Title: Rattus norvegicus RGD1562987 similar to cDNA sequence BC031181

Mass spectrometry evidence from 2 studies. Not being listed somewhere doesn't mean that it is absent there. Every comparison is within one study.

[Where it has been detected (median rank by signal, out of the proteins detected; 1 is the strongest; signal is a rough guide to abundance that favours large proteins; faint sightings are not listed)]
right atrium  #2800 of 5700 (1 study)
right ventricle  #2800 of 5300 (1 study)
left ventricle  #3100 of 5400 (1 study)
neurointermediate lobe of pituitary  #4500 of 7800 (1 study)
left atrium  #3900 of 5600 (1 study)